Fjoh_1778, Lipid/polyisoprenoid-binding YceI-like domain-containing protein, Flavobacterium johnsoniae [A5FJ15]

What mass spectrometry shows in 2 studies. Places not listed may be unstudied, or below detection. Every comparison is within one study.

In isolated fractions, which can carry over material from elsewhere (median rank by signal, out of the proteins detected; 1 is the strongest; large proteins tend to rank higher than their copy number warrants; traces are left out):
- cultured cells, membranes  #170 of 1800 (1 study)
- cultured cells, outer membrane  #180 of 1800 (1 study)
- cultured cells, soluble fraction  #310 of 2400 (1 study)
- cultured cells, culture medium  #270 of 1200 (1 study)